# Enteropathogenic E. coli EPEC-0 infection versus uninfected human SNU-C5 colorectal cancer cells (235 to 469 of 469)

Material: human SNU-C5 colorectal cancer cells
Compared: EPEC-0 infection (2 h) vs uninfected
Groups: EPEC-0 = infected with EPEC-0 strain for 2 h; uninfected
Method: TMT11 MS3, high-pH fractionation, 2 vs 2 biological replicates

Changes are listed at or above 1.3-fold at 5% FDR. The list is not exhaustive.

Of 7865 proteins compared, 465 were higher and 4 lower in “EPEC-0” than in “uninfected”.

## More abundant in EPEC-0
Gene	Description	Organism	Fold change	Same direction in
proS	Proline--tRNA ligase	Escherichia coli	7.7-fold	2/2
grpE	Protein GrpE	Escherichia coli	7.7-fold	2/2
hslV	ATP-dependent protease subunit HslV	Escherichia coli	7.7-fold	2/2
aceE	Pyruvate dehydrogenase E1 component	Escherichia coli	7.7-fold	2/2
tpiA	Triosephosphate isomerase	Escherichia coli	7.7-fold	2/2
acpP	Acyl carrier protein	Escherichia coli	7.7-fold	2/2
ribC	Riboflavin synthase	Escherichia coli	7.7-fold	2/2
nusB	Transcription antitermination protein NusB	Escherichia coli	7.6-fold	2/2
htpG	Chaperone protein HtpG	Escherichia coli	7.6-fold	2/2
nlpD	Murein hydrolase activator NlpD	Escherichia coli	7.6-fold	2/2
entE	Enterobactin synthase component E	Escherichia coli	7.5-fold	2/2
gmd	GDP-mannose 4,6-dehydratase	Escherichia coli	7.5-fold	2/2
tgt	Queuine tRNA-ribosyltransferase	Escherichia coli	7.5-fold	2/2
ydfG	NADP-dependent 3-hydroxy acid dehydrogenase YdfG	Escherichia coli	7.5-fold	2/2
glnA	Glutamine synthetase	Escherichia coli	7.5-fold	2/2
pdxJ	Pyridoxine 5'-phosphate synthase	Escherichia coli	7.5-fold	2/2
ppiB	Peptidyl-prolyl cis-trans isomerase B	Escherichia coli	7.4-fold	2/2
rpsP	Small ribosomal subunit protein bS16	Escherichia coli	7.4-fold	2/2
ftsZ	Cell division protein FtsZ	Escherichia coli	7.4-fold	2/2
alaA	Glutamate-pyruvate aminotransferase AlaA	Escherichia coli	7.4-fold	2/2
rpoC	DNA-directed RNA polymerase subunit beta'	Escherichia coli	7.4-fold	2/2
guaA	GMP synthase [glutamine-hydrolyzing]	Escherichia coli	7.4-fold	2/2
fepB	Ferric enterobactin-binding periplasmic protein FepB	Escherichia coli	7.3-fold	2/2
aroG	Phospho-2-dehydro-3-deoxyheptonate aldolase, Phe-sensitive	Escherichia coli	7.3-fold	2/2
purD	Phosphoribosylamine--glycine ligase	Escherichia coli	7.3-fold	2/2
ribD	Riboflavin biosynthesis protein RibD	Escherichia coli	7.3-fold	2/2
cysK	Cysteine synthase A	Escherichia coli	7.3-fold	2/2
pepN	Aminopeptidase N	Escherichia coli	7.2-fold	2/2
manX	PTS system mannose-specific EIIAB component	Escherichia coli	7.2-fold	2/2
fruB	Multiphosphoryl transfer protein	Escherichia coli	7.2-fold	2/2
fabG	3-oxoacyl-[acyl-carrier-protein] reductase FabG	Escherichia coli	7.2-fold	2/2
yeiP	Elongation factor P-like protein	Escherichia coli	7.1-fold	2/2
gyrB	DNA gyrase subunit B	Escherichia coli	7.1-fold	2/2
rplA	Large ribosomal subunit protein uL1	Escherichia coli	7.1-fold	2/2
hupB	DNA-binding protein HU-beta	Escherichia coli	7.1-fold	2/2
hslU	ATP-dependent protease ATPase subunit HslU	Escherichia coli	7.1-fold	2/2
yeaR	Uncharacterized protein YeaR	Escherichia coli	7.1-fold	2/2
glmM	Phosphoglucosamine mutase	Escherichia coli	7-fold	2/2
ftsH	ATP-dependent zinc metalloprotease FtsH	Escherichia coli	7-fold	2/2
rpsD	Small ribosomal subunit protein uS4	Escherichia coli	7-fold	2/2
coaBC	Coenzyme A biosynthesis bifunctional protein CoaBC	Escherichia coli	7-fold	2/2
infB	Translation initiation factor IF-2	Escherichia coli	7-fold	2/2
prfC	Peptide chain release factor RF3	Escherichia coli	7-fold	2/2
uspA	Universal stress protein A	Escherichia coli	6.9-fold	2/2
purH	Bifunctional purine biosynthesis protein PurH	Escherichia coli	6.9-fold	2/2
efeO	Iron uptake system component EfeO	Escherichia coli	6.8-fold	2/2
menB	1,4-dihydroxy-2-naphthoyl-CoA synthase	Escherichia coli	6.8-fold	2/2
fepA	Ferrienterobactin receptor	Escherichia coli	6.8-fold	2/2
mrcB	Penicillin-binding protein 1B	Escherichia coli	6.8-fold	2/2
hisF	Imidazole glycerol phosphate synthase subunit HisF	Escherichia coli	6.8-fold	2/2
carB	Carbamoyl phosphate synthase large chain	Escherichia coli	6.8-fold	2/2
ompF	Outer membrane porin F	Escherichia coli	6.7-fold	2/2
dapD	2,3,4,5-tetrahydropyridine-2,6-dicarboxylate N-succinyltransferase	Escherichia coli	6.7-fold	2/2
narG	Respiratory nitrate reductase 1 alpha chain	Escherichia coli	6.7-fold	2/2
glpA	Anaerobic glycerol-3-phosphate dehydrogenase subunit A	Escherichia coli	6.7-fold	2/2
rne	Ribonuclease E	Escherichia coli	6.7-fold	2/2
manZ	PTS system mannose-specific EIID component	Escherichia coli	6.6-fold	2/2
uspF	Universal stress protein F	Escherichia coli	6.6-fold	2/2
serC	Phosphoserine aminotransferase	Escherichia coli	6.6-fold	2/2
prfB	Peptide chain release factor RF2	Escherichia coli	6.6-fold	2/2
bamA	Outer membrane protein assembly factor BamA	Escherichia coli	6.5-fold	2/2
rpmF	Large ribosomal subunit protein bL32	Escherichia coli	6.5-fold	2/2
entC	Isochorismate synthase EntC	Escherichia coli	6.5-fold	2/2
fabI	Enoyl-[acyl-carrier-protein] reductase [NADH] FabI	Escherichia coli	6.5-fold	2/2
purE	N5-carboxyaminoimidazole ribonucleotide mutase	Escherichia coli	6.4-fold	2/2
ygiF	Inorganic triphosphatase	Escherichia coli	6.4-fold	2/2
guaB	Inosine-5'-monophosphate dehydrogenase	Escherichia coli	6.4-fold	2/2
modA	Molybdate-binding protein ModA	Escherichia coli	6.4-fold	2/2
rsfS	Ribosomal silencing factor RsfS	Escherichia coli	6.4-fold	2/2
uxuA	Mannonate dehydratase	Escherichia coli	6.4-fold	2/2
rpsH	Small ribosomal subunit protein uS8	Escherichia coli	6.4-fold	2/2
glnK	Nitrogen regulatory protein GlnK	Escherichia coli	6.3-fold	2/2
gfcE	Putative polysaccharide export protein GfcE	Escherichia coli	6.3-fold	2/2
gnd	6-phosphogluconate dehydrogenase, decarboxylating	Escherichia coli	6.3-fold	2/2
pntA	NAD(P) transhydrogenase subunit alpha	Escherichia coli	6.3-fold	2/2
glpT	Glycerol-3-phosphate transporter	Escherichia coli	6.3-fold	2/2
fabZ	3-hydroxyacyl-[acyl-carrier-protein] dehydratase FabZ	Escherichia coli	6.3-fold	2/2
secD	Protein translocase subunit SecD	Escherichia coli	6.3-fold	2/2
ffh	Signal recognition particle protein	Escherichia coli	6.3-fold	2/2
oxc	Oxalyl-CoA decarboxylase	Escherichia coli	6.2-fold	2/2
topA	DNA topoisomerase 1	Escherichia coli	6.2-fold	2/2
xthA	Exodeoxyribonuclease III	Escherichia coli	6.2-fold	2/2
sucC	Succinate--CoA ligase [ADP-forming] subunit beta	Escherichia coli	6.1-fold	2/2
secA	Protein translocase subunit SecA	Escherichia coli	6.1-fold	2/2
dacC	D-alanyl-D-alanine carboxypeptidase DacC	Escherichia coli	6.1-fold	2/2
galF	UTP--glucose-1-phosphate uridylyltransferase	Escherichia coli	6.1-fold	2/2
iscS	Cysteine desulfurase IscS	Escherichia coli	6.1-fold	2/2
rpoD	RNA polymerase sigma factor RpoD	Escherichia coli	6.1-fold	2/2
lipA	Lipoyl synthase	Escherichia coli	6-fold	2/2
degP	Periplasmic serine endoprotease DegP	Escherichia coli	6-fold	2/2
cysB	HTH-type transcriptional regulator CysB	Escherichia coli	5.9-fold	2/2
glyS	Glycine--tRNA ligase beta subunit	Escherichia coli	5.9-fold	2/2
map	Methionine aminopeptidase	Escherichia coli	5.9-fold	2/2
dacA	D-alanyl-D-alanine carboxypeptidase DacA	Escherichia coli	5.9-fold	2/2
deaD	ATP-dependent RNA helicase DeaD	Escherichia coli	5.9-fold	2/2
yggE	Uncharacterized protein YggE	Escherichia coli	5.8-fold	2/2
pheT	Phenylalanine--tRNA ligase beta subunit	Escherichia coli	5.8-fold	2/2
yggX	Probable Fe(2+)-trafficking protein	Escherichia coli	5.8-fold	2/2
ompA	Outer membrane protein A	Escherichia coli	5.7-fold	2/2
mreB	Cell shape-determining protein MreB	Escherichia coli	5.7-fold	2/2
yhbY	RNA-binding protein YhbY	Escherichia coli	5.7-fold	2/2
pykA	Pyruvate kinase II	Escherichia coli	5.6-fold	2/2
dnaJ	Chaperone protein DnaJ	Escherichia coli	5.5-fold	2/2
ybaB	Nucleoid-associated protein YbaB	Escherichia coli	5.5-fold	2/2
ilvC	Ketol-acid reductoisomerase (NADP(+))	Escherichia coli	5.4-fold	2/2
trhP	tRNA hydroxylation protein P	Escherichia coli	5.4-fold	2/2
katG	Catalase-peroxidase	Escherichia coli	5.4-fold	2/2
dolP	Outer membrane lipoprotein DolP	Escherichia coli	5.4-fold	2/2
rplB	Large ribosomal subunit protein uL2	Escherichia coli	5.4-fold	2/2
mrp	Iron-sulfur cluster carrier protein	Escherichia coli	5.4-fold	2/2
rodZ	Cytoskeleton protein RodZ	Escherichia coli	5.3-fold	2/2
asnS	Asparagine--tRNA ligase	Escherichia coli	5.3-fold	2/2
oppA	Periplasmic oligopeptide-binding protein OppA	Escherichia coli	5.3-fold	2/2
fes	Iron(III) enterobactin esterase	Escherichia coli	5.3-fold	2/2
artI	Putative ABC transporter arginine-binding protein 2	Escherichia coli	5.2-fold	2/2
glpK	Glycerol kinase	Escherichia coli	5.2-fold	2/2
lepA	Elongation factor 4	Escherichia coli	5.2-fold	2/2
gyrA	DNA gyrase subunit A	Escherichia coli	5.1-fold	2/2
metG	Methionine--tRNA ligase	Escherichia coli	5.1-fold	2/2
thrS	Threonine--tRNA ligase	Escherichia coli	5.1-fold	2/2
pstS	Phosphate-binding protein PstS	Escherichia coli	5.1-fold	2/2
phoU	Phosphate-specific transport system accessory protein PhoU	Escherichia coli	5.1-fold	2/2
deoC	Deoxyribose-phosphate aldolase	Escherichia coli	5.1-fold	2/2
zapG	Z-ring associated protein G	Escherichia coli	5.1-fold	2/2
ybeZ	PhoH-like protein	Escherichia coli	5-fold	2/2
valS	Valine--tRNA ligase	Escherichia coli	5-fold	2/2
nrdB	Ribonucleoside-diphosphate reductase 1 subunit beta	Escherichia coli	5-fold	2/2
hldE	Bifunctional protein HldE	Escherichia coli	5-fold	2/2
ettA	Energy-dependent translational throttle protein EttA	Escherichia coli	5-fold	2/2
rplK	Large ribosomal subunit protein uL11	Escherichia coli	5-fold	2/2
pyrG	CTP synthase	Escherichia coli	4.9-fold	2/2
ppiD	Periplasmic chaperone PpiD	Escherichia coli	4.9-fold	2/2
rapA	RNA polymerase-associated protein RapA	Escherichia coli	4.9-fold	2/2
acnB	Aconitate hydratase B	Escherichia coli	4.9-fold	2/2
yidC	Membrane protein insertase YidC	Escherichia coli	4.8-fold	2/2
hemX	Protein HemX	Escherichia coli	4.8-fold	2/2
gadB	Glutamate decarboxylase beta	Escherichia coli	4.8-fold	2/2
metK	S-adenosylmethionine synthase	Escherichia coli	4.8-fold	2/2
rho	Transcription termination factor Rho	Escherichia coli	4.8-fold	2/2
bglX	Periplasmic beta-glucosidase	Escherichia coli	4.7-fold	2/2
damX	Cell division protein DamX	Escherichia coli	4.7-fold	2/2
purB	Adenylosuccinate lyase	Escherichia coli	4.7-fold	2/2
hemE	Uroporphyrinogen decarboxylase	Escherichia coli	4.7-fold	2/2
pepD	Cytosol non-specific dipeptidase	Escherichia coli	4.6-fold	2/2
speD	S-adenosylmethionine decarboxylase proenzyme	Escherichia coli	4.6-fold	2/2
pyrE	Orotate phosphoribosyltransferase	Escherichia coli	4.6-fold	2/2
fmt	Methionyl-tRNA formyltransferase	Escherichia coli	4.6-fold	2/2
rplQ	Large ribosomal subunit protein bL17	Escherichia coli	4.6-fold	2/2
ftnA	Bacterial non-heme ferritin	Escherichia coli	4.5-fold	2/2
clpB	Chaperone protein ClpB	Escherichia coli	4.5-fold	2/2
rnb	Exoribonuclease 2	Escherichia coli	4.4-fold	2/2
fabD	Malonyl CoA-acyl carrier protein transacylase	Escherichia coli	4.4-fold	2/2
rdgC	Recombination-associated protein RdgC	Escherichia coli	4.4-fold	2/2
galM	Aldose 1-epimerase	Escherichia coli	4.4-fold	2/2
rhlB	ATP-dependent RNA helicase RhlB	Escherichia coli	4.4-fold	2/2
sppA	Protease 4	Escherichia coli	4.3-fold	2/2
trpS	Tryptophan--tRNA ligase	Escherichia coli	4.3-fold	2/2
yfbU	UPF0304 protein YfbU	Escherichia coli	4.3-fold	2/2
livK	Leucine-specific-binding protein	Escherichia coli	4.3-fold	2/2
lptD	LPS-assembly protein LptD	Escherichia coli	4.3-fold	2/2
cysS	Cysteine--tRNA ligase	Escherichia coli	4.3-fold	2/2
pckA	Phosphoenolpyruvate carboxykinase (ATP)	Escherichia coli	4.3-fold	2/2
rpsM	Small ribosomal subunit protein uS13	Escherichia coli	4.3-fold	2/2
gshB	Glutathione synthetase	Escherichia coli	4.3-fold	2/2
fklB	FKBP-type 22 kDa peptidyl-prolyl cis-trans isomerase	Escherichia coli	4.3-fold	2/2
dsbC	Thiol:disulfide interchange protein DsbC	Escherichia coli	4.3-fold	2/2
rcsF	Outer membrane lipoprotein RcsF	Escherichia coli	4.2-fold	2/2
thrA	Bifunctional aspartokinase/homoserine dehydrogenase 1	Escherichia coli	4.2-fold	2/2
pyrI	Aspartate carbamoyltransferase regulatory chain	Escherichia coli	4.2-fold	2/2
kbl	2-amino-3-ketobutyrate coenzyme A ligase	Escherichia coli	4.2-fold	2/2
dapB	4-hydroxy-tetrahydrodipicolinate reductase	Escherichia coli	4.1-fold	2/2
gmhA	Phosphoheptose isomerase	Escherichia coli	4-fold	2/2
folE	GTP cyclohydrolase 1	Escherichia coli	4-fold	2/2
mdoD	Glucans biosynthesis protein D	Escherichia coli	4-fold	2/2
gudD	Glucarate dehydratase	Escherichia coli	4-fold	2/2
dksA	RNA polymerase-binding transcription factor DksA	Escherichia coli	4-fold	2/2
zwf	Glucose-6-phosphate 1-dehydrogenase	Escherichia coli	4-fold	2/2
tsx	Nucleoside-specific channel-forming protein Tsx	Escherichia coli	3.9-fold	2/2
cysD	Sulfate adenylyltransferase subunit 2	Escherichia coli	3.9-fold	2/2
glgC	Glucose-1-phosphate adenylyltransferase	Escherichia coli	3.9-fold	2/2
thrC	Threonine synthase	Escherichia coli	3.9-fold	2/2
ilvE	Branched-chain-amino-acid aminotransferase	Escherichia coli	3.9-fold	2/2
aspA	Aspartate ammonia-lyase	Escherichia coli	3.9-fold	2/2
fabH	Beta-ketoacyl-[acyl-carrier-protein] synthase III	Escherichia coli	3.8-fold	2/2
nrdE	Ribonucleoside-diphosphate reductase 2 subunit alpha	Escherichia coli	3.8-fold	2/2
pmbA	Metalloprotease PmbA	Escherichia coli	3.7-fold	2/2
acrB	Multidrug efflux pump subunit AcrB	Escherichia coli	3.7-fold	2/2
maeA	NAD-dependent malic enzyme	Escherichia coli	3.7-fold	2/2
greA	Transcription elongation factor GreA	Escherichia coli	3.7-fold	2/2
arcA	Aerobic respiration control protein ArcA	Escherichia coli	3.7-fold	2/2
nirB	Nitrite reductase (NADH) large subunit	Escherichia coli	3.6-fold	2/2
hslO	33 kDa chaperonin	Escherichia coli	3.6-fold	2/2
ndh	Type II NADH:quinone oxidoreductase	Escherichia coli	3.6-fold	2/2
ushA	Protein UshA	Escherichia coli	3.6-fold	2/2
moaB	Molybdenum cofactor biosynthesis protein B	Escherichia coli	3.5-fold	2/2
hflX	GTPase HflX	Escherichia coli	3.5-fold	2/2
murE	UDP-N-acetylmuramoyl-L-alanyl-D-glutamate--2,6-diaminopimelate ligase	Escherichia coli	3.5-fold	2/2
ftsY	Signal recognition particle receptor FtsY	Escherichia coli	3.5-fold	2/2
pdxB	Erythronate-4-phosphate dehydrogenase	Escherichia coli	3.5-fold	2/2
mdoG	Glucans biosynthesis protein G	Escherichia coli	3.4-fold	2/2
rnr	Ribonuclease R	Escherichia coli	3.4-fold	2/2
alaS	Alanine--tRNA ligase	Escherichia coli	3.4-fold	2/2
yicC	Endoribonuclease YicC	Escherichia coli	3.4-fold	2/2
ppc	Phosphoenolpyruvate carboxylase	Escherichia coli	3.4-fold	2/2
prc	Tail-specific protease	Escherichia coli	3.3-fold	2/2
proA	Gamma-glutamyl phosphate reductase	Escherichia coli	3.3-fold	2/2
nuoC	NADH-quinone oxidoreductase subunit C/D	Escherichia coli	3.3-fold	2/2
mnmG	tRNA uridine 5-carboxymethylaminomethyl modification enzyme MnmG	Escherichia coli	3.3-fold	2/2
crp	DNA-binding transcriptional dual regulator CRP	Escherichia coli	3.3-fold	2/2
lon	Lon protease	Escherichia coli	3.2-fold	2/2
clpX	ATP-dependent Clp protease ATP-binding subunit ClpX	Escherichia coli	3.2-fold	2/2
galE	UDP-glucose 4-epimerase	Escherichia coli	3.2-fold	2/2
bamB	Outer membrane protein assembly factor BamB	Escherichia coli	3.2-fold	2/2
malP	Maltodextrin phosphorylase	Escherichia coli	3.2-fold	2/2
BHLHE40	Class E basic helix-loop-helix protein 40	Homo sapiens	3.1-fold	2/2
tolB	Tol-Pal system protein TolB	Escherichia coli	3.1-fold	2/2
lexA	LexA repressor	Escherichia coli	3-fold	2/2
manB	Phosphomannomutase	Escherichia coli	2.9-fold	2/2
spy	Periplasmic chaperone Spy	Escherichia coli	2.9-fold	2/2
pepT	Peptidase T	Escherichia coli	2.8-fold	2/2
ybgI	GTP cyclohydrolase 1 type 2 homolog	Escherichia coli	2.8-fold	2/2
IRF1	Interferon regulatory factor 1	Homo sapiens	2.8-fold	2/2
ndk	Nucleoside diphosphate kinase	Escherichia coli	2.7-fold	2/2
mfd	Transcription-repair-coupling factor	Escherichia coli	2.7-fold	2/2
purT	Formate-dependent phosphoribosylglycinamide formyltransferase	Escherichia coli	2.7-fold	2/2
sufC	Probable ATP-dependent transporter SufC	Escherichia coli	2.6-fold	2/2
parC	DNA topoisomerase 4 subunit A	Escherichia coli	2.5-fold	2/2
asnA	Aspartate--ammonia ligase	Escherichia coli	2.5-fold	2/2
yqjH	NADPH-dependent ferric-chelate reductase	Escherichia coli	2.4-fold	2/2
ompR	DNA-binding dual transcriptional regulator OmpR	Escherichia coli	2.1-fold	2/2
pgi	Glucose-6-phosphate isomerase	Escherichia coli	1.9-fold	2/2
hinT	Purine nucleoside phosphoramidase	Escherichia coli	1.8-fold	2/2
TNFAIP3	Tumor necrosis factor alpha-induced protein 3	Homo sapiens	1.7-fold	2/2
PLAU	Urokinase-type plasminogen activator	Homo sapiens	1.6-fold	2/2
SDC4	Syndecan-4	Homo sapiens	1.4-fold	2/2